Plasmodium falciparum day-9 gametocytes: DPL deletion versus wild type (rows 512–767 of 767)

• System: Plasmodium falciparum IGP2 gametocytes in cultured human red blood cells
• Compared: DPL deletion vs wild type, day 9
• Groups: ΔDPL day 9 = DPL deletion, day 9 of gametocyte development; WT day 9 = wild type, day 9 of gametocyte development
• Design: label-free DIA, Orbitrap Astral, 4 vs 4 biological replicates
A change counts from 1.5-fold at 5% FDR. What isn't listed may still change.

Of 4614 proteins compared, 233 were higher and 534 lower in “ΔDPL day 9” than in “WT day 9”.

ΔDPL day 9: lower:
symbol	protein	factor
PF3D7_0110700	Chromatin assembly factor 1 protein WD40 domain, putative	2.5x
PF3D7_1131600	Kelch domain-containing protein, putative	2.4x
PF3D7_1301900	Uncharacterized protein	2.4x
PF3D7_0514700	MORN repeat protein, putative	2.4x
PF3D7_1137200	Apical exonemal protein	2.4x
PF3D7_1339000	Uncharacterized protein	2.4x
FEN1	Flap endonuclease 1	2.4x
PF3D7_0523600	GINS subunit domain-containing protein	2.4x
PF3D7_1420500	Protein GPR89, putative	2.4x
PF3D7_0510800	WD repeat-containing protein, putative	2.4x
PF3D7_1021200	Uncharacterized protein	2.4x
PF3D7_0917500	J domain-containing protein	2.3x
PF3D7_1318500	Uncharacterized protein	2.3x
PF3D7_0205600	Uncharacterized protein	2.3x
PF3D7_0509100	Structural maintenance of chromosomes protein 4	2.3x
PF3D7_0210200	Uncharacterized protein PF3D7_0210200	2.3x
PF3D7_0616700	Ras GTPAse, putative	2.3x
PF3D7_0926800	Coiled-coil domain-containing protein 52	2.3x
PFF0380w	Protein PFF0380w	2.3x
PF3D7_1201300	Liver stage associated protein 1	2.2x
MAL13P1.96	Structural maintenance of chromosomes protein 2	2.2x
APE1	DNA-(apurinic or apyrimidinic site) endonuclease	2.2x
PF3D7_1149400	Uncharacterized protein	2.2x
PF3D7_1139300	AP2 domain transcription factor, putative	2.1x
PF3D7_0619300	Uncharacterized protein	2.1x
PF3D7_0710200	Uncharacterized protein	2.1x
PF3D7_0809800	Uncharacterized protein	2.1x
PF3D7_1233200.1	Uncharacterized protein	2.1x
PF3D7_0308700	Uncharacterized protein	2.1x
PF3D7_0522600	Inner membrane complex protein	2.1x
PF3D7_1117800	DNA mismatch repair protein MLH	2.1x
PF3D7_1117200	Uncharacterized protein	2.1x
PF3D7_1112800	DUF1704 domain-containing protein	2.1x
PF3D7_1365700	SNARE associated Golgi protein, putative	2.1x
PF3D7_0630800	TPH domain-containing protein, putative	2.1x
PF3D7_0314400	Serine/threonine-protein phosphatase	2.1x
PF3D7_1309900	Uncharacterized protein	2.1x
PF3D7_1313900	Ankyrin-repeat protein, putative	2.1x
PF3D7_0511100	Uncharacterized protein	2.1x
PF3D7_0607400	G-protein associated signal transduction protein, putative	2.1x
PIMMS43	Ookinete surface protein PIMMS43	2.1x
PF3D7_1213600	Dynein light chain	2x
PF3D7_0928600	Uncharacterized protein	2x
PF3D7_1358600	Zinc finger protein, putative	2x
PF3D7_0601200	Pfmc-2TM Maurer's cleft two transmembrane protein	2x
PF3D7_1010800	50S ribosomal protein L22, mitochondrial, putative	2x
PF3D7_0417900	Uncharacterized protein	2x
PF3D7_1477400	Uncharacterized protein	2x
PF3D7_0928100	Enkurin domain-containing protein	2x
PF3D7_1020100	Dynein light chain roadblock	2x
PF3D7_1362200	RuvB-like helicase	2x
PF3D7_1435800	GTPase Era, putative	2x
PF3D7_1345900	Kinetochore protein SPC25	2x
PF3D7_1443500	Poly(A)-specific ribonuclease PARN, putative	2x
PF3D7_1008200	Endonuclease, putative	2x
PF3D7_1205600	Tetratricopeptide repeat protein, putative	2x
PDEalpha	cGMP-specific 3',5'-cyclic phosphodiesterase alpha	2x
PF3D7_1363200	Bifunctional polynucleotide phosphatase/kinase	2x
PF3D7_0303700	Dihydrolipoamide acetyltransferase component of pyruvate dehydrogenase complex	1.9x
PF3D7_0616200	Kinetochore protein NDC80	1.9x
PF3D7_0937000	Plasmodium RESA N-terminal domain-containing protein	1.9x
PF3D7_1227600	Uncharacterized protein	1.9x
PF3D7_1405400	DNA mismatch repair protein, putative	1.9x
PF3D7_1124200	Thioredoxin-like protein, putative	1.9x
PF3D7_0825300	SAYSvFN domain-containing protein, putative	1.9x
GBP130	Glycophorin-binding protein 130	1.9x
CDPK1	Calcium-dependent protein kinase 1	1.9x
PF3D7_1122000	Uncharacterized protein	1.9x
PF3D7_0104800	Novel putative transporter 1, putative	1.9x
PF3D7_0316500	Kinetochore protein NUF2, putative	1.9x
PF3D7_0315500	Large ribosomal subunit protein uL29m	1.9x
PF3D7_1430700	Glutamate dehydrogenase	1.9x
PF3D7_0411900	DNA polymerase	1.9x
PF3D7_1238500	Uncharacterized protein	1.9x
PF3D7_0102700	Merozoite-associated tryptophan-rich antigen	1.9x
PF3D7_1124700	GrpE protein homolog	1.9x
PF3D7_1115500	AP2 domain transcription factor, putative	1.9x
PF3D7_0324900	Erythrocyte membrane protein 1, PfEMP1	1.9x
PF3D7_0411400	ATP-dependent RNA helicase	1.9x
PF3D7_1304100	DNA ligase	1.9x
PF3D7_1312700	Uncharacterized protein	1.9x
PF3D7_0620700	DnaJ protein, putative	1.9x
PF3D7_1463300	DNA polymerase alpha subunit B	1.9x
PF3D7_1470100	Uncharacterized protein	1.9x
PF3D7_0724600	Protein kinase, putative	1.8x
PF3D7_1113200	Uncharacterized protein	1.8x
PF3D7_1210500	Uncharacterized protein	1.8x
PF3D7_0718100	Exported serine/threonine protein kinase	1.8x
PF3D7_0932400	Peptide chain release factor 1	1.8x
PF3D7_1422200	Uncharacterized protein	1.8x
PF3D7_1339500	Large ribosomal subunit protein mL49	1.8x
PF3D7_0418100	Protein SOC1, putative	1.8x
PF3D7_0312000	HTH cro/C1-type domain-containing protein	1.8x
PF3D7_1408900	tRNA-dihydrouridine synthase	1.8x
PF3D7_0506500	Uncharacterized protein	1.8x
PF3D7_1334800	MSP7-like protein	1.8x
PF3D7_1413700	Uncharacterized protein	1.8x
PF3D7_1440000	Uncharacterized protein	1.8x
PF3D7_0605300	Aurora kinase	1.8x
PF3D7_0915300	Heptatricopeptide repeat-containing protein, putative	1.8x
PF3D7_1012800	Uncharacterized protein	1.8x
PF3D7_0811800	Uncharacterized protein	1.8x
PF3D7_1372100	Plasmodium RESA N-terminal domain-containing protein	1.8x
PF3D7_1325600	Mitochondrial fission 1 protein	1.8x
PF3D7_0801400	Uncharacterized protein	1.8x
PF14_0570	NAD(P)H-hydrate epimerase	1.8x
PF3D7_0500800	Mature parasite-infected erythrocyte surface antigen	1.8x
PF3D7_1226000	Uncharacterized protein	1.8x
PF3D7_0522100	Uncharacterized protein	1.8x
PF3D7_0521200	Uncharacterized protein	1.8x
PF3D7_1448800	Appr-1-p processing domain protein	1.8x
PF3D7_1451700	Calcineurin subunit B	1.8x
PF3D7_0716700	Uncharacterized protein	1.8x
PF3D7_1216700	Perforin-like protein 2	1.8x
PF3D7_0826900	Uncharacterized protein	1.8x
PF3D7_0622000	Transmembrane protein	1.7x
PF3D7_0934400	AP2 domain transcription factor, putative	1.7x
PF3D7_0915500	Uncharacterized protein	1.7x
PF3D7_0806600	Kinesin-like protein, putative	1.7x
PF3D7_1318300	Uncharacterized protein	1.7x
PF3D7_0316700	Protein YOP1, putative	1.7x
PF3D7_1348400	Uncharacterized protein	1.7x
PF3D7_0618800	Heptatricopeptide repeat-containing protein, putative	1.7x
PF3D7_0921300	RAP domain-containing protein	1.7x
PF3D7_1471300	RAP protein, putative	1.7x
PF3D7_1224800	Uncharacterized protein	1.7x
PF3D7_0607600	Spindle assembly abnormal protein 6, putative	1.7x
PF3D7_1325500	Uncharacterized protein	1.7x
PF3D7_0532100	Early transcribed membrane protein 5	1.7x
PF3D7_1248800	Uncharacterized protein	1.7x
PF3D7_0832200.1	Plasmodium RESA N-terminal domain-containing protein	1.7x
PF3D7_1422600	Uncharacterized protein	1.7x
PF3D7_0105900	3'-5' exonuclease	1.7x
PF3D7_1365400	Ubiquitin-activating enzyme	1.7x
PF3D7_1312600	2-oxoisovalerate dehydrogenase subunit alpha	1.7x
PF3D7_1114600	Uncharacterized protein	1.7x
PF3D7_0408700	Perforin-like protein 1	1.7x
PF3D7_1001000	Plasmodium RESA N-terminal domain-containing protein	1.7x
PF3D7_0214500	Uncharacterized protein	1.7x
PF3D7_1333000	20 kDa chaperonin	1.7x
PF3D7_0811000	Cullin-1, putative	1.7x
PF3D7_0613000.3	Uncharacterized protein	1.7x
PF3D7_0507000	Uncharacterized protein	1.7x
PF3D7_0213500	Tetratricopeptide repeat protein, putative	1.7x
PF3D7_1223900	Large ribosomal subunit protein uL24c	1.7x
PF3D7_1474100	Mitochondrial ribosomal protein L20, putative	1.7x
PF3D7_1249000	Uncharacterized protein	1.7x
PF3D7_0722000	RanBP2-type domain-containing protein	1.7x
PF3D7_1458500	Spindle assembly abnormal protein 4, putative	1.7x
PF3D7_1011000	Inner membrane complex sub-compartment protein 1	1.7x
PF3D7_0410500	Uncharacterized protein	1.7x
PF3D7_1441400	FACT complex subunit SSRP1	1.7x
PF3D7_1135500	RRM domain-containing protein	1.7x
PF3D7_0213300	Uncharacterized protein	1.7x
PF3D7_1466500	Uncharacterized protein	1.7x
PF3D7_1230300	Subpellicular microtubule protein 2, putative	1.7x
PF3D7_1405300	DNA-directed primase/polymerase protein	1.7x
PF3D7_1105500	Centrin-4	1.7x
PF14_0366	DNA primase small subunit	1.7x
PF3D7_1406900	Radical SAM protein, putative	1.7x
PF3D7_1123600	RAP protein, putative	1.7x
PF3D7_0511200	Stearoyl-CoA desaturase	1.6x
PF3D7_1246500	Methyltransferase, putative	1.6x
PF3D7_1134400	Uncharacterized protein	1.6x
PF3D7_0309700	SECIS-binding protein 2, putative	1.6x
PF3D7_0824000	Uncharacterized protein	1.6x
PF3D7_0301400	Uncharacterized protein	1.6x
PF3D7_0525300	Uncharacterized protein	1.6x
PF3D7_1015800	Ribonucleoside-diphosphate reductase small chain, putative	1.6x
PF3D7_1467100	DNA-3-methyladenine glycosylase II	1.6x
PF3D7_1352600	Protein kinase, putative	1.6x
PF3D7_1118700		1.6x
PF3D7_1110600	Mitochondrial ribosomal protein L11, putative	1.6x
PF3D7_1231600	RNA helicase	1.6x
PF3D7_0505500	DNA mismatch repair protein	1.6x
PF3D7_0309800	YTH domain-containing protein, putative	1.6x
PF3D7_1312200	Uncharacterized protein	1.6x
PF3D7_1405600	Ribonucleoside-diphosphate reductase small chain, putative	1.6x
PCNA1	Proliferating cell nuclear antigen 1	1.6x
PF3D7_1245200	Uncharacterized protein	1.6x
PF3D7_0821400	Uncharacterized protein	1.6x
PF3D7_0316100	Mitochondrial ribosomal protein L27, putative	1.6x
PF3D7_0728700	Alpha/beta hydrolase, putative	1.6x
PF41	Merozoite surface protein P41	1.6x
PF3D7_0805600	PAP2-like protein, putative	1.6x
LAP	Leucine aminopeptidase	1.6x
PF3D7_0923100	OTU domain-containing protein, putative	1.6x
PF3D7_1034600	Translation initiation factor IF-3, putative	1.6x
PF3D7_1413200	Sperm-specific protein Don juan	1.6x
PF3D7_0706600	Uncharacterized protein	1.6x
PF3D7_0415100	25S rRNA (uridine-N(3))-methyltransferase BMT5-like domain-containing protein	1.6x
PF3D7_1463800	Mitochondrial ribosomal protein S6-2, putative	1.6x
PF3D7_1242500	Uncharacterized protein	1.6x
PF3D7_1425400	DEAD/DEAH box helicase, putative	1.6x
PF3D7_1401200	Lipoprotein	1.6x
PF3D7_0317900	BIR protein	1.6x
PF3D7_1333500	Uncharacterized protein	1.6x
PF3D7_0517200	Thioredoxin-like associated protein 2	1.6x
PF3D7_1017200	Enoyl-CoA hydratase-related protein, putative	1.6x
PF3D7_1241300	Ribosome-binding factor A, putative	1.6x
P113	Surface protein P113	1.6x
PF3D7_0401800	Plasmodium RESA N-terminal domain-containing protein	1.6x
PF3D7_1355600	PhIL1 interacting protein PIP1	1.6x
PF3D7_0529700	Heptatricopeptide repeat-containing protein, putative	1.6x
PF3D7_1437700	Succinyl-CoA ligase, putative	1.6x
PF3D7_0517400	FACT complex subunit	1.6x
PF3D7_1302500	Helicase ATP-binding domain-containing protein	1.6x
PF3D7_1468600	Aminophospholipid transporter, putative	1.6x
PF3D7_0211900	Pseudouridine synthase, putative	1.6x
PF3D7_1344000	Aminomethyltransferase, putative	1.6x
PF3D7_1417800	DNA replication licensing factor MCM2	1.6x
PF3D7_1446300	Uncharacterized protein	1.6x
CAM	Calmodulin	1.6x
PF3D7_0526000	RAP protein, putative	1.6x
PF3D7_0910900	DNA primase large subunit	1.6x
PF3D7_1355100	DNA replication licensing factor MCM6	1.6x
PF3D7_1334500	MSP7-like protein	1.6x
PF3D7_1341500	Inner membrane complex suture component, putative	1.6x
PF3D7_1017000	DNA polymerase	1.6x
PF3D7_0403800	Alpha/beta hydrolase, putative	1.5x
PF3D7_1037100	pyruvate kinase	1.5x
PF3D7_1474600	Vacuole membrane protein 1, putative	1.5x
PF3D7_1317100	DNA helicase	1.5x
PF3D7_1211500	Mitochondrial ribosomal protein S18, putative	1.5x
PF3D7_1120700	Uncharacterized protein	1.5x
PF3D7_1143100	AP2 domain transcription factor AP2-O, putative	1.5x
PF3D7_1432700	protein-L-isoaspartate(D-aspartate) O-methyltransferase	1.5x
PF3D7_1454600	Mitochondrial ribosomal protein S11, putative	1.5x
PF3D7_0715700	Uncharacterized protein	1.5x
PF3D7_1327300	Uncharacterized protein	1.5x
PF3D7_1409700	Uncharacterized protein	1.5x
PF3D7_1455200.1	Methyltransferase, putative	1.5x
PF3D7_0608200	Uncharacterized protein	1.5x
PF3D7_0811600	Uncharacterized protein	1.5x
PF3D7_0709700	Prodrug activation and resistance esterase	1.5x
PF3D7_1419500	Uncharacterized protein	1.5x
PF3D7_0300900	Stevor-like	1.5x
PF3D7_0921500	Uncharacterized protein	1.5x
PF3D7_1449000	Gamete egress and sporozoite traversal protein, putative	1.5x
PF3D7_1038700	Uncharacterized protein	1.5x
PF3D7_1029300	Uncharacterized protein	1.5x
PF3D7_1364900	Ferrochelatase	1.5x
PF3D7_1303700	Tetratricopeptide repeat protein, putative	1.5x
PF3D7_0907500	Stripes inner membrane complex protein	1.5x
PF3D7_1007600	Uncharacterized protein	1.5x
PF3D7_1477200	Uncharacterized protein	1.5x
PF3D7_0417700	Chorein N-terminal domain-containing protein	1.5x
PF3D7_0407200	peptidyl-tRNA hydrolase	1.5x
PF3D7_1315200	Heptatricopeptide repeat-containing protein, putative	1.5x
MCM7		1.5x
PF3D7_0214800	Uncharacterized protein	1.5x
PF3D7_1436500	GTP-binding protein, putative	1.5x
PF3D7_1211400	Heat shock protein DNAJ homologue Pfj4	1.5x
PF3D7_1336100	Uncharacterized protein	1.5x
PF3D7_1139700	NADPH:adrenodoxin oxidoreductase, mitochondrial	1.5x
PF3D7_1201000	Plasmodium RESA N-terminal domain-containing protein	1.5x